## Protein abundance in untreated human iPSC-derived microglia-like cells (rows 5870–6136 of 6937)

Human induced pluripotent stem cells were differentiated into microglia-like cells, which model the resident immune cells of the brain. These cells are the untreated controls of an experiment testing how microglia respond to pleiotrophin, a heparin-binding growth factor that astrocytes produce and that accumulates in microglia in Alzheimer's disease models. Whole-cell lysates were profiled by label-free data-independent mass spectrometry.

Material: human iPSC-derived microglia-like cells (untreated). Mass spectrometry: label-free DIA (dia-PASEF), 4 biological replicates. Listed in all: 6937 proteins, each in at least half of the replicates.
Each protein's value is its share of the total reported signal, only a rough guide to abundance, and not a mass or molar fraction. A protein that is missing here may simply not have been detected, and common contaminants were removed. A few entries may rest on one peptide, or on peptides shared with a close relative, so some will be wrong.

GPN3 (GPN-loop GTPase 3): 6.2 ppm; SFSWAP (Splicing factor, suppressor of white-apricot homolog): 6.2 ppm; TAF1 (Transcription initiation factor TFIID subunit 1): 6.2 ppm; CRYBG1 (Beta/gamma crystallin domain-containing protein 1): 6.2 ppm; AKAP9 (A-kinase anchor protein 9): 6.2 ppm; BLNK (B-cell linker protein): 6.2 ppm; MAPK7 (Mitogen-activated protein kinase 7): 6.2 ppm; TMEM131 (Transmembrane protein 131): 6.2 ppm; CMSS1 (Protein CMSS1): 6.2 ppm; CCNL1 (Cyclin-L1): 6.2 ppm; ZNF687 (Zinc finger protein 687): 6.2 ppm; KRIT1 (Krev interaction trapped protein 1): 6.1 ppm; TRAFD1 (TRAF-type zinc finger domain-containing protein 1): 6.1 ppm; FBXO7 (F-box only protein 7): 6.1 ppm; ORC1 (Origin recognition complex subunit 1): 6.1 ppm; MANEA (Glycoprotein endo-alpha-1,2-mannosidase): 6.1 ppm; AMZ2 (Archaemetzincin-2): 6.1 ppm; STK3 (Serine/threonine-protein kinase 3): 6.1 ppm; ZFHX3 (Zinc finger homeobox protein 3): 6.1 ppm; DPY19L1 (Protein C-mannosyl-transferase DPY19L1): 6.1 ppm; ARSK (Arylsulfatase K): 6.1 ppm; PEX26 (Peroxisome assembly protein 26): 6.1 ppm; TTC4 (Tetratricopeptide repeat protein 4): 6.1 ppm; PRNP (Major prion protein): 6.1 ppm; CAVIN1 (Caveolae-associated protein 1): 6.1 ppm; TEFM (Transcription elongation factor, mitochondrial): 6.1 ppm; NCAPD3 (Condensin-2 complex subunit D3): 6.1 ppm; JPT2 (Jupiter microtubule associated homolog 2): 6.1 ppm; NEMP1 (Nuclear envelope integral membrane protein 1): 6.1 ppm.
OCRL (Inositol polyphosphate 5-phosphatase OCRL): 6.1 ppm; JMJD7 (Bifunctional peptidase and (3S)-lysyl hydroxylase JMJD7): 6.1 ppm; ATG2B (Autophagy-related protein 2 homolog B): 6.1 ppm; CAMKK2 (Calcium/calmodulin-dependent protein kinase kinase 2): 6.1 ppm; GPR68 (G-protein coupled receptor 68): 6.1 ppm; NDST2 (Bifunctional heparan sulfate N-deacetylase/N-sulfotransferase 2): 6 ppm; TJP2 (Tight junction protein 2): 6 ppm; KIFC1 (Kinesin-like protein KIFC1): 6 ppm; EAPP (E2F-associated phosphoprotein): 6 ppm; WDR20 (WD repeat-containing protein 20): 6 ppm; RNASEH2A (Ribonuclease H2 subunit A): 6 ppm; JUND (Transcription factor JunD): 6 ppm; MON1A (Vacuolar fusion protein MON1 homolog A): 6 ppm; INO80 (Chromatin-remodeling ATPase INO80): 6 ppm; NUDT18 (8-oxo-dGDP phosphatase NUDT18): 6 ppm; SNAP47 (Synaptosomal-associated protein 47): 6 ppm; SLC9A1 (Sodium/hydrogen exchanger 1): 6 ppm; CENPC (Centromere protein C): 6 ppm; KAT5 (Histone acetyltransferase KAT5): 6 ppm; COA1 (Cytochrome c oxidase assembly factor 1 homolog): 6 ppm; FEM1B (Protein fem-1 homolog B): 5.9 ppm; MRAS (Ras-related protein M-Ras): 5.9 ppm; HERC5 (E3 ISG15--protein ligase HERC5): 5.9 ppm; ELL (RNA polymerase II elongation factor ELL): 5.9 ppm; TAF6 (Transcription initiation factor TFIID subunit 6): 5.9 ppm; MAPK8IP3 (C-Jun-amino-terminal kinase-interacting protein 3): 5.9 ppm; FAM20A (Pseudokinase FAM20A): 5.9 ppm; FER (Tyrosine-protein kinase Fer): 5.9 ppm; KCTD5 (BTB/POZ domain-containing protein KCTD5): 5.9 ppm.
TIMM8A (Mitochondrial import inner membrane translocase subunit Tim8 A): 5.9 ppm; SH3BP2 (SH3 domain-binding protein 2): 5.9 ppm; NOSIP (Nitric oxide synthase-interacting protein): 5.9 ppm; SGTB (Small glutamine-rich tetratricopeptide repeat-containing protein beta): 5.9 ppm; DDX55 (ATP-dependent RNA helicase DDX55): 5.9 ppm; MGLL (Monoglyceride lipase): 5.9 ppm; B3GNT2 (N-acetyllactosaminide beta-1,3-N-acetylglucosaminyltransferase 2): 5.9 ppm; ZFY/ZFX (Zinc finger Y-chromosomal protein): 5.9 ppm; POLD2 (DNA polymerase delta subunit 2): 5.9 ppm; PPFIBP1 (Liprin-beta-1): 5.9 ppm; SPRYD3 (SPRY domain-containing protein 3): 5.9 ppm; IFIT2 (Interferon-induced protein with tetratricopeptide repeats 2): 5.9 ppm, found in 3 of 4; IQGAP3 (Ras GTPase-activating-like protein IQGAP3): 5.9 ppm; TEAD1 (Transcriptional enhancer factor TEF-1): 5.8 ppm; TRPM4 (Transient receptor potential cation channel subfamily M member 4): 5.8 ppm; DHX58 (ATP-dependent RNA helicase DHX58): 5.8 ppm; ADGRE5 (Adhesion G protein-coupled receptor E5): 5.8 ppm; KPNA2 (Importin subunit alpha-1): 5.8 ppm; APBA3 (Amyloid-beta A4 precursor protein-binding family A member 3): 5.8 ppm, found in 3 of 4; MTMR3 (Phosphatidylinositol-3,5-bisphosphate 3-phosphatase MTMR3): 5.8 ppm; LEPROTL1 (Leptin receptor overlapping transcript-like 1): 5.8 ppm; AAMDC (Mth938 domain-containing protein): 5.8 ppm; NCOA2 (Nuclear receptor coactivator 2): 5.8 ppm; POLR3D (DNA-directed RNA polymerase III subunit RPC4): 5.8 ppm; TBC1D7 (TBC1 domain family member 7): 5.8 ppm; ACCS (1-aminocyclopropane-1-carboxylate synthase-like protein 1): 5.8 ppm; HERPUD1 (Homocysteine-responsive endoplasmic reticulum-resident ubiquitin-like domain member 1 protein): 5.8 ppm; RB1CC1 (RB1-inducible coiled-coil protein 1): 5.8 ppm; NOLC1 (Nucleolar and coiled-body phosphoprotein 1): 5.8 ppm.
TEX2 (Testis-expressed protein 2): 5.8 ppm; ZFAND3 (AN1-type zinc finger protein 3): 5.8 ppm; LRRC20 (Leucine-rich repeat-containing protein 20): 5.8 ppm; RCCD1 (RCC1 domain-containing protein 1): 5.8 ppm; RPS19BP1 (Active regulator of SIRT1): 5.8 ppm; SPIN1 (Spindlin-1): 5.8 ppm; MBD1 (Methyl-CpG-binding domain protein 1): 5.8 ppm; LAMA3 (Laminin subunit alpha-3): 5.8 ppm; SMARCAD1 (SWI/SNF-related matrix-associated actin-dependent regulator of chromatin subfamily A containing DEAD/H box 1): 5.8 ppm; NFYB (Nuclear transcription factor Y subunit beta): 5.7 ppm; UTP25 (U3 small nucleolar RNA-associated protein 25 homolog): 5.7 ppm; SAMTOR (S-adenosylmethionine sensor upstream of mTORC1): 5.7 ppm; HAUS4 (HAUS augmin-like complex subunit 4): 5.7 ppm; LFNG (Beta-1,3-N-acetylglucosaminyltransferase lunatic fringe): 5.7 ppm; PHF8 (Histone lysine demethylase PHF8): 5.7 ppm; PXN (Paxillin): 5.7 ppm; MGAM (Maltase-glucoamylase): 5.7 ppm; DFFA (DNA fragmentation factor subunit alpha): 5.7 ppm; TLK1 (Serine/threonine-protein kinase tousled-like 1): 5.7 ppm; BORCS6 (BLOC-1-related complex subunit 6): 5.7 ppm; FBXO42 (F-box only protein 42): 5.7 ppm; USP22 (Ubiquitin carboxyl-terminal hydrolase 22): 5.7 ppm; PON1 (Serum paraoxonase/arylesterase 1): 5.7 ppm; HSCB (Iron-sulfur cluster co-chaperone protein HscB): 5.7 ppm; KYAT1 (Kynurenine--oxoglutarate transaminase 1): 5.7 ppm; ATF6B (Cyclic AMP-dependent transcription factor ATF-6 beta): 5.7 ppm; SEMA6B (Semaphorin-6B): 5.7 ppm; HLTF (Helicase-like transcription factor): 5.7 ppm; NSMCE2 (E3 SUMO-protein ligase NSE2): 5.7 ppm.
CFHR2/CFHR1 (Complement factor H-related protein 2): 5.7 ppm; PRMT7 (Protein arginine N-methyltransferase 7): 5.7 ppm; DNAJC1 (DnaJ homolog subfamily C member 1): 5.7 ppm; DENND2A (DENN domain-containing protein 2A): 5.7 ppm; ERN1 (Serine/threonine-protein kinase/endoribonuclease IRE1): 5.7 ppm; GDPD5 (Glycerophosphodiester phosphodiesterase domain-containing protein 5): 5.7 ppm, found in 3 of 4; PRIM1 (DNA primase small subunit): 5.7 ppm; ASDURF (ASNSD1 upstream open reading frame protein): 5.6 ppm; POLR3A (DNA-directed RNA polymerase III subunit RPC1): 5.6 ppm; TLR10 (Toll-like receptor 10): 5.6 ppm; SNRK (SNF-related serine/threonine-protein kinase): 5.6 ppm; CACUL1 (CDK2-associated and cullin domain-containing protein 1): 5.6 ppm; BCL2 (Apoptosis regulator Bcl-2): 5.6 ppm; FLI1 (Friend leukemia integration 1 transcription factor): 5.6 ppm; NMT2 (Glycylpeptide N-tetradecanoyltransferase 2): 5.6 ppm; DOLPP1 (Dolichyldiphosphatase 1): 5.6 ppm; TANC1 (Protein TANC1): 5.6 ppm; SMPD2 (Sphingomyelin phosphodiesterase 2): 5.6 ppm; MED26 (Mediator of RNA polymerase II transcription subunit 26): 5.6 ppm; BTBD9 (BTB/POZ domain-containing protein 9): 5.6 ppm; RIC1 (Guanine nucleotide exchange factor subunit RIC1): 5.6 ppm; CASS4 (Cas scaffolding protein family member 4): 5.6 ppm; UXT (Protein UXT): 5.6 ppm; MYBPH (Myosin-binding protein H): 5.6 ppm; RIOX2 (Ribosomal oxygenase 2): 5.6 ppm; HPSE (Heparanase): 5.6 ppm; HPCA (Neuron-specific calcium-binding protein hippocalcin): 5.6 ppm; KDM1B (Lysine-specific histone demethylase 2): 5.6 ppm; MTG2 (Mitochondrial ribosome-associated GTPase 2): 5.6 ppm.
KIAA1191 (Putative monooxygenase p33MONOX): 5.6 ppm; PROCR (Endothelial protein C receptor): 5.5 ppm; THBD (Thrombomodulin): 5.5 ppm; IRF2BP1 (Interferon regulatory factor 2-binding protein 1): 5.5 ppm; KSR1 (Kinase suppressor of Ras 1): 5.5 ppm; GAN (Gigaxonin): 5.5 ppm; CCDC43 (Coiled-coil domain-containing protein 43): 5.5 ppm; NRP1 (Neuropilin-1): 5.5 ppm; USP32 (Ubiquitin carboxyl-terminal hydrolase 32): 5.5 ppm; OGFOD1 (Prolyl 3-hydroxylase OGFOD1): 5.5 ppm; ARAP3 (Arf-GAP with Rho-GAP domain, ANK repeat and PH domain-containing protein 3): 5.5 ppm; ERCC8 (DNA excision repair protein ERCC-8): 5.5 ppm; IFIH1 (Interferon-induced helicase C domain-containing protein 1): 5.5 ppm; TXNDC11 (Thioredoxin domain-containing protein 11): 5.5 ppm; NCOR2 (Nuclear receptor corepressor 2): 5.5 ppm; FAM20B (Glycosaminoglycan xylosylkinase): 5.5 ppm; TAF8 (Transcription initiation factor TFIID subunit 8): 5.5 ppm; CYFIP2 (Cytoplasmic FMR1-interacting protein 2): 5.5 ppm; USP3 (Ubiquitin carboxyl-terminal hydrolase 3): 5.5 ppm; PHF2 (Lysine-specific demethylase PHF2): 5.5 ppm; FAM185A (Protein FAM185A): 5.5 ppm; CEP131 (Centrosomal protein of 131 kDa): 5.5 ppm; UHRF1 (E3 ubiquitin-protein ligase UHRF1): 5.5 ppm; CLK4 (Dual specificity protein kinase CLK4): 5.5 ppm; SMOC1 (SPARC-related modular calcium-binding protein 1): 5.4 ppm; ELOVL1 (Very long chain fatty acid elongase 1): 5.4 ppm; UBQLN2 (Ubiquilin-2): 5.4 ppm; TTF2 (Transcription termination factor 2): 5.4 ppm; UBE3B (Ubiquitin-protein ligase E3B): 5.4 ppm.
SLC16A7 (Monocarboxylate transporter 2): 5.4 ppm; MAP3K1 (Mitogen-activated protein kinase kinase kinase 1): 5.4 ppm; PTAR1 (Protein prenyltransferase alpha subunit repeat-containing protein 1): 5.4 ppm; FILIP1L (Filamin A-interacting protein 1-like): 5.4 ppm; FIG4 (Polyphosphoinositide phosphatase): 5.4 ppm, found in 3 of 4; DNAJB14 (DnaJ homolog subfamily B member 14): 5.4 ppm; PATL1 (Protein PAT1 homolog 1): 5.4 ppm, found in 2 of 4; GPALPP1 (GPALPP motifs-containing protein 1): 5.4 ppm; PISD (Phosphatidylserine decarboxylase proenzyme, mitochondrial): 5.4 ppm; TNK2 (Activated CDC42 kinase 1): 5.4 ppm; ZBTB1 (Zinc finger and BTB domain-containing protein 1): 5.4 ppm; CDC42SE2 (CDC42 small effector protein 2): 5.4 ppm; NR1H2 (Oxysterols receptor LXR-beta): 5.4 ppm; BRD2 (Bromodomain-containing protein 2): 5.4 ppm; POLR2K (DNA-directed RNA polymerases I, II, and III subunit RPABC4): 5.4 ppm; GIMAP2 (GTPase IMAP family member 2): 5.4 ppm; SMYD3 (Histone-lysine N-methyltransferase SMYD3): 5.4 ppm; ESF1 (ESF1 homolog): 5.4 ppm; CEP135 (Centrosomal protein of 135 kDa): 5.4 ppm; PLXND1 (Plexin-D1): 5.4 ppm; CHFR (E3 ubiquitin-protein ligase CHFR): 5.4 ppm; FAS (Tumor necrosis factor receptor superfamily member 6): 5.3 ppm; GLCE (D-glucuronyl C5-epimerase): 5.3 ppm; SMC6 (Structural maintenance of chromosomes protein 6): 5.3 ppm; PAOX (Peroxisomal N(1)-acetyl-spermine/spermidine oxidase): 5.3 ppm; UBAC2 (Ubiquitin-associated domain-containing protein 2): 5.3 ppm; CLCN6 (H(+)/Cl(-) exchange transporter 6): 5.3 ppm; AZGP1 (Zinc-alpha-2-glycoprotein): 5.3 ppm; STXBP5 (Syntaxin-binding protein 5): 5.3 ppm.
FOXO3 (Forkhead box protein O3): 5.3 ppm; FHIT (Bis(5'-adenosyl)-triphosphatase): 5.3 ppm; PEAK1 (Inactive tyrosine-protein kinase PEAK1): 5.3 ppm; CDKAL1 (Threonylcarbamoyladenosine tRNA methylthiotransferase): 5.3 ppm; EXOG (Nuclease EXOG, mitochondrial): 5.3 ppm; N4BP1 (NEDD4-binding protein 1): 5.3 ppm; DNAJC16 (DnaJ homolog subfamily C member 16): 5.3 ppm; NGLY1 (Peptide-N(4)-(N-acetyl-beta-glucosaminyl)asparagine amidase): 5.3 ppm; RRAGD (Ras-related GTP-binding protein D): 5.3 ppm; AGO4 (Protein argonaute-4): 5.3 ppm; SAMD9 (Sterile alpha motif domain-containing protein 9): 5.3 ppm; ELAC1 (Zinc phosphodiesterase ELAC protein 1): 5.2 ppm; PLEKHA1 (Pleckstrin homology domain-containing family A member 1): 5.2 ppm; TYSND1 (Peroxisomal leader peptide-processing protease): 5.2 ppm; RNASEH2B (Ribonuclease H2 subunit B): 5.2 ppm; RREB1 (Ras-responsive element-binding protein 1): 5.2 ppm; INTS15 (Integrator complex subunit 15): 5.2 ppm; TMOD2 (Tropomodulin-2): 5.2 ppm; KRT8 (Keratin, type II cytoskeletal 8): 5.2 ppm; TERF2IP (Telomeric repeat-binding factor 2-interacting protein 1): 5.2 ppm; PAPOLG (Poly(A) polymerase gamma): 5.2 ppm; KCTD10 (BTB/POZ domain-containing adapter for CUL3-mediated RhoA degradation protein 3): 5.2 ppm; POLL (DNA polymerase lambda): 5.2 ppm; TATDN3 (Deoxyribonuclease TATDN3): 5.2 ppm; LRP6 (Low-density lipoprotein receptor-related protein 6): 5.2 ppm; TRIR (Telomerase RNA component interacting RNase): 5.2 ppm; ELP5 (Elongator complex protein 5): 5.2 ppm; RNF121 (E3 ubiquitin ligase RNF121): 5.2 ppm; PDSS2 (All trans-polyprenyl-diphosphate synthase PDSS2): 5.2 ppm.
ALPK1 (Alpha-protein kinase 1): 5.2 ppm; SLC15A4 (Solute carrier family 15 member 4): 5.1 ppm; LILRB2 (Leukocyte immunoglobulin-like receptor subfamily B member 2): 5.1 ppm; SEMA7A (Semaphorin-7A): 5.1 ppm; POM121C (Nuclear envelope pore membrane protein POM 121C): 5.1 ppm; PTK7 (Inactive tyrosine-protein kinase 7): 5.1 ppm; TBC1D12 (TBC1 domain family member 12): 5.1 ppm; ZNF768 (Zinc finger protein 768): 5.1 ppm; SQLE (Squalene monooxygenase): 5.1 ppm; KMT2B (Histone-lysine N-methyltransferase 2B): 5.1 ppm; ELF1 (ETS-related transcription factor Elf-1): 5.1 ppm; SLC35B1 (Solute carrier family 35 member B1): 5.1 ppm; SRGAP1 (SLIT-ROBO Rho GTPase-activating protein 1): 5.1 ppm; ZNF184 (Zinc finger protein 184): 5.1 ppm; OTUD4 (OTU domain-containing protein 4): 5.1 ppm; ABHD17B (Alpha/beta hydrolase domain-containing protein 17B): 5.1 ppm; MPHOSPH6 (M-phase phosphoprotein 6): 5.1 ppm; VANGL1 (Vang-like protein 1): 5.1 ppm; GPR65 (G-protein coupled receptor 65): 5.1 ppm; ZNF691 (Zinc finger protein 691): 5.1 ppm; TECPR2 (Tectonin beta-propeller repeat-containing protein 2): 5.1 ppm; YDJC (Carbohydrate deacetylase): 5.1 ppm; BAP1 (Ubiquitin carboxyl-terminal hydrolase BAP1): 5.1 ppm; COG7 (Conserved oligomeric Golgi complex subunit 7): 5.1 ppm; MTCL2 (Microtubule cross-linking factor 2): 5.1 ppm; ACTR6 (Actin-related protein 6): 5.1 ppm; BUD13 (BUD13 homolog): 5 ppm; LAMTOR5 (Ragulator complex protein LAMTOR5): 5 ppm; RSRC2 (Arginine/serine-rich coiled-coil protein 2): 5 ppm.
PIK3R6 (Phosphoinositide 3-kinase regulatory subunit 6): 5 ppm; NEK3 (Serine/threonine-protein kinase Nek3): 5 ppm; SMC5 (Structural maintenance of chromosomes protein 5): 5 ppm; NOA1 (Nitric oxide-associated protein 1): 5 ppm; MAD2L1BP (MAD2L1-binding protein): 5 ppm; EMB (Embigin): 5 ppm.